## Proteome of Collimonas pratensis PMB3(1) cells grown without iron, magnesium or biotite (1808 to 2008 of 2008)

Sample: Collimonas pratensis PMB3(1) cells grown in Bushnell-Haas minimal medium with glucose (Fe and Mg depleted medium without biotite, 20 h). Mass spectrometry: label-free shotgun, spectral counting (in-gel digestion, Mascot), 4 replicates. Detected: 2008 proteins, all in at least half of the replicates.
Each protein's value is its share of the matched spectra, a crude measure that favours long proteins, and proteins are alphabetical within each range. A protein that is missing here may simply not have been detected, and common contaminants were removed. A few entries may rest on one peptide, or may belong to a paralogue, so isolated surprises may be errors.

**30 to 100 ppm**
glycolate dehydrogenase, putative iron-sulfur subunit (COLLI_v1_10035); Shikimate dehydrogenase (NADP(+)) (COLLI_v1_10082); Undecaprenyl phosphate N,N\'-diacetylbacillosamine 1-phosphate transferase (COLLI_v1_10112); excision nuclease subunit C (COLLI_v1_130003); PAS fold family protein (COLLI_v1_180173); Uncharacterized oxidoreductase YkvO (COLLI_v1_190055); conserved exported protein of unknown function (COLLI_v1_200069); Predicted transcriptional regulator of the myo-inositol catabolic operon (COLLI_v1_200130).
Bacterial regulatory helix-turn-helix, lysR family protein (COLLI_v1_200341); Binding--dependent transport system inner membrane component family protein (COLLI_v1_200404); Glutamyl-Q tRNA(Asp) synthetase (COLLI_v1_20082); conserved exported protein of unknown function (COLLI_v1_20193); trehalose-6-phosphate phosphatase (COLLI_v1_240079); Copper-binding of amyloid, CuBD family protein (COLLI_v1_240105); putative histidine-binding protein (COLLI_v1_440022); Xanthine dehydrogenase, iron-sulfur cluster and FAD-binding subunit A (1.17.1.4) (COLLI_v1_460166).
Phosphonate utilization associated transcriptional regulator (COLLI_v1_500035); Bacterial regulatory helix-turn-helix, lysR family protein (COLLI_v1_50014); Alpha/beta hydrolase fold family protein (COLLI_v1_510019); A circularly permuted ATPgrasp family protein (COLLI_v1_540004); Transporter associated domain protein (COLLI_v1_550004); Bacterial extracellular solute-binding s, 5 Middle family protein (COLLI_v1_550094); Glycerophosphoryl diester phosphodiesterase (COLLI_v1_570020); D-erythronate dehydrogenase (COLLI_v1_630050).
Phosphinothricin N-acetyltransferase (COLLI_v1_640025); DNA-binding transcriptional dual regulator CynR (COLLI_v1_670013); Bacterial regulatory helix-turn-helix s, AraC family protein (COLLI_v1_70046).

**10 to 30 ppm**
ribose ABC transporter ATP binding subunit (COLLI_v1_100021); Multicopper oxidase family protein (COLLI_v1_100033); Polyketide cyclase / dehydrase and lipid transport family protein (COLLI_v1_100041); Homoserine kinase (COLLI_v1_10017); conserved exported protein of unknown function (COLLI_v1_10018); Cobalamin adenosyltransferase (COLLI_v1_10030); Glycerol-3-phosphate regulon repressor (COLLI_v1_10042); fosmidomycin efflux pump (COLLI_v1_10065); Phosphomethylpyrimidine kinase (COLLI_v1_10086); Acyltransferase family protein (COLLI_v1_10099); protein of unknown function (COLLI_v1_10106); 3-methylmercaptopropionyl-CoA ligase (COLLI_v1_10156); conserved protein of unknown function (COLLI_v1_10172); Histidine ammonia-lyase (COLLI_v1_1030001); Putative membrane protein (COLLI_v1_110008); Dienelactone hydrolase family protein (COLLI_v1_110034); m(7)GTP pyrophosphatase (COLLI_v1_120002); Zinc-binding dehydrogenase family protein (COLLI_v1_130011); Urea ABC transporter, urea binding protein (COLLI_v1_130038); Short chain dehydrogenase family protein (COLLI_v1_130061); conserved exported protein of unknown function (COLLI_v1_130111); HTH marR-type domain-containing protein (COLLI_v1_140025); dipeptide ABC transporter ATP binding subunit DppD (COLLI_v1_150019); dipeptide ABC transporter ATP binding subunit DppF (COLLI_v1_150020); Response regulator (COLLI_v1_170009); MarR family protein (COLLI_v1_170018); conserved exported protein of unknown function (COLLI_v1_170028).
3-demethylubiquinone-9 3-methyltransferase family protein (COLLI_v1_170212); Site-specific recombinase family protein (COLLI_v1_170262); Histidine phosphatase super family protein (COLLI_v1_170277); phosphate ABC transporter ATP binding subunit (COLLI_v1_170282); conserved protein of unknown function (COLLI_v1_170287); 23S rRNA 2\'-O-ribose U2552 methyltransferase (COLLI_v1_170295); replicative DNA helicase (COLLI_v1_180012); Calcineurin-like phosphoesterase family protein (COLLI_v1_180026); Phytoene synthase (COLLI_v1_180052); putative ABC transporter ATP-binding protein YbbA (COLLI_v1_180064); methionine sulfoxide reductase B (COLLI_v1_180111); Imidazolonepropionase (COLLI_v1_180125); Alpha/beta hydrolase fold family protein (COLLI_v1_180172); conserved protein of unknown function (COLLI_v1_190007); ABC-type siderophore export system, fused ATPase and permease components (homologue MbaN) (COLLI_v1_190031); Transcriptional regulator, TetR family (COLLI_v1_190050); Zinc-binding dehydrogenase family protein (COLLI_v1_190074); Bacterial regulatory s, luxR family protein (COLLI_v1_190085); Glyoxalase-like domain protein (COLLI_v1_190102); Bacterial regulatory s, gntR family protein (COLLI_v1_200007); 3-Oxoacyl-[acyl-carrier-(ACP)] synthase III family protein (COLLI_v1_200032); Diaminopimelate decarboxylase (COLLI_v1_200033); FAD linked oxidase, C-terminal domain protein (COLLI_v1_200043); conserved exported protein of unknown function (COLLI_v1_200097); 4-hydroxy-3-methylbut-2-en-1-yl diphosphate synthase (flavodoxin) (COLLI_v1_200153); conserved exported protein of unknown function (COLLI_v1_200215); Transcriptional regulator (COLLI_v1_200235).
(S)-2-haloacid dehalogenase 2 (COLLI_v1_200237); NAD-dependent formate dehydrogenase alpha subunit (COLLI_v1_20026); polyphenol oxidase YfiH (COLLI_v1_200296); Succinate dehydrogenase hydrophobic membrane anchor subunit (COLLI_v1_200319); HTH-type transcriptional regulator IlvR (COLLI_v1_20037); conserved exported protein of unknown function (COLLI_v1_200380); Malonyl-S-ACP:biotin-protein carboxyltransferase MADC (COLLI_v1_200392); conserved protein of unknown function (COLLI_v1_200420); RNA polymerase sigma factor, sigma-70 family protein (COLLI_v1_20077); protein of unknown function (COLLI_v1_20121); conserved exported protein of unknown function (COLLI_v1_20176); specificity factor for ClpA-ClpP chaperone-protease complex (COLLI_v1_20200); Alanyl-tRNA synthetase domain protein (COLLI_v1_210055); Molybdenum transport ATP-binding protein ModC (TC 3.A.1.8.1) (COLLI_v1_220023); Glu/Leu/Phe/Val dehydrogenase family protein (COLLI_v1_220026); conserved protein of unknown function (COLLI_v1_240004); Putative metabolite transport protein NicT (COLLI_v1_240026); Bacterial regulatory helix-turn-helix, lysR family protein (COLLI_v1_240033); conserved protein of unknown function (COLLI_v1_240090); Bacterial regulatory s, tetR family protein (COLLI_v1_250006); conserved protein of unknown function (COLLI_v1_260019); DNA-binding transcriptional LysR family regulator (COLLI_v1_260020); conserved protein of unknown function (COLLI_v1_260131); conserved protein of unknown function (COLLI_v1_260234); conserved exported protein of unknown function (COLLI_v1_260253); ribosome association toxin RatA (COLLI_v1_260255); conserved protein of unknown function (COLLI_v1_260285).
conserved protein of unknown function (COLLI_v1_260333); CDP-diacylglycerol--serine O-phosphatidyltransferase (COLLI_v1_260353); DNA-directed RNA polymerase specialized sigma subunit, sigma24-like (COLLI_v1_270005); DNA-binding transcriptional activator CusR (COLLI_v1_270020); Acetyltransferase (COLLI_v1_280015); Putative membrane protein (COLLI_v1_280028); Bacterial regulatory helix-turn-helix, lysR family protein (COLLI_v1_280041); Putative transmembrane protein (COLLI_v1_280049); Neutral zinc metallopeptidase family protein (COLLI_v1_280059); S4 domain protein (COLLI_v1_280061); DNA-binding protein VF_0530 (COLLI_v1_290028); permease family protein YraQ (COLLI_v1_30003); Dipeptide-binding ABC transporter (COLLI_v1_30019); methylglyoxal reductase YeaE (COLLI_v1_350010); Cytochrome c family protein (COLLI_v1_370031); Oxygen-dependent choline dehydrogenase (GMC domain) (COLLI_v1_380016); ABC transporter family protein (COLLI_v1_380048); putative RDD family protein (COLLI_v1_400055); Glyoxalase/Bleomycin resistance /Dioxygenase superfamily protein (COLLI_v1_400066); Bacterial regulatory s, gntR family protein (COLLI_v1_400082); Acetyltransferase family protein (COLLI_v1_400089); 2,4-dienoyl-CoA reductase (COLLI_v1_410008); Catechol 1,2-dioxygenase 2 (COLLI_v1_410044); Nitrate/nitrite transporter (COLLI_v1_410059); Histidine kinase (COLLI_v1_410074); Phosphoserine phosphatase (COLLI_v1_410084); Type I phosphodiesterase / nucleotide pyrophosphatase family protein (COLLI_v1_410102).
Helix-turn-helix family protein (COLLI_v1_410117); Putative oxidoreductase SadH (COLLI_v1_420032); Transcriptional regulator, GntR family / Aspartate aminotransferase (COLLI_v1_420061); methionine aminopeptidase (COLLI_v1_430018); Polyphosphate:AMP/ADP phosphotransferase (COLLI_v1_440024); putative rhizopine catabolism regulatory protein MocR (COLLI_v1_440028); Putative transmembrane protein (COLLI_v1_440072); Diguanylate cyclase domain protein (COLLI_v1_440079); carbon starvation protein A (COLLI_v1_440090); Methylglutaconyl-CoA hydratase (COLLI_v1_460023); Alpha/beta hydrolase fold family protein (COLLI_v1_460043); Mechanosensitive ion channel family protein (COLLI_v1_460047); SURF4 family protein (COLLI_v1_460070); Phenazine biosynthesis protein PhzF like (COLLI_v1_460079); VanZ like family protein (COLLI_v1_460090); Intermembrane phospholipid transport system ATP-binding protein MlaF (COLLI_v1_460093); conserved protein of unknown function (COLLI_v1_460185); Acetyltransferase family protein (COLLI_v1_460200); D-ribose pyranase (COLLI_v1_460215); TraB family protein (COLLI_v1_460247); ABC-type branched-chain amino acid transport systems, ATPase component (COLLI_v1_460252); branched chain amino acid/phenylalanine ABC transporter ATP binding subunit LivF (COLLI_v1_460253); Acetyltransferase (COLLI_v1_460305); D-beta-D-heptose 1-phosphate adenylyltransferase (COLLI_v1_460316); Phytanoyl-CoA dioxygenase family protein (COLLI_v1_490072); Thioredoxin family protein (COLLI_v1_490094); Cytochrome c oxidase subunit 1 (COLLI_v1_490167).
Cytochrome c oxidase assembly protein CtaG (COLLI_v1_490169); 4-hydroxyproline 2-epimerase (COLLI_v1_490197); Short chain dehydrogenase family protein (COLLI_v1_500005); Outer membrane lipoprotein LolB precursor (COLLI_v1_500013); Dynamin family protein (COLLI_v1_500016); PTS system nitrogen-specific IIA component, PtsN (COLLI_v1_500021); conserved exported protein of unknown function (COLLI_v1_50008); Metallo-beta-lactamase superfamily protein (COLLI_v1_50013); reduced ferredoxin (COLLI_v1_50049); Protein MgtC (COLLI_v1_510001); Protein phosphatase (COLLI_v1_510031); conserved protein of unknown function (COLLI_v1_520008); Chalcone-flavanone isomerase family protein (COLLI_v1_540024); RNA pyrophosphohydrolase (COLLI_v1_540075); CNP1-like family protein (COLLI_v1_540076); conserved protein of unknown function (COLLI_v1_550051); glutamate/aspartate ABC transporter membrane subunit GltK (COLLI_v1_550069); Predicted membrane fusion protein (MFP) component of efflux pump, membrane anchor protein YbhG (COLLI_v1_560006); ABC-type multidrug transport system, ATPase component (COLLI_v1_560007); Phage Tail Collar domain protein (COLLI_v1_560035); Glutathione S-transferase (COLLI_v1_560122); Zinc-binding dehydrogenase family protein (COLLI_v1_560131); conserved exported protein of unknown function (COLLI_v1_570017); Regulatory protein, RpfE type (COLLI_v1_60002); Voltage gated chloride channel family protein (COLLI_v1_630053); Putative signal peptide containing protein (COLLI_v1_640032); site-specific recombinase (COLLI_v1_640058).
conserved protein of unknown function (COLLI_v1_680033); Putative tyrosine-protein phosphatase H16_A0669 (COLLI_v1_680047); HAD hydrolase, IA, variant 3 family protein (COLLI_v1_680080); Apolipoprotein N-acyltransferase (COLLI_v1_680096); Prephenate dehydrogenase family protein (COLLI_v1_690029); Cation diffusion facilitator transporter family protein (COLLI_v1_70059); Adenylosuccinate lyase (COLLI_v1_720019); Lysophospholipase L1-like esterase (COLLI_v1_720022); HTH-type transcriptional regulator SyrM 1 (COLLI_v1_720023); Anthranilate phosphoribosyltransferase (intraspecies signalling) (COLLI_v1_740030); Protein ApaG (COLLI_v1_740035); Alpha/beta hydrolase fold family protein (COLLI_v1_90036).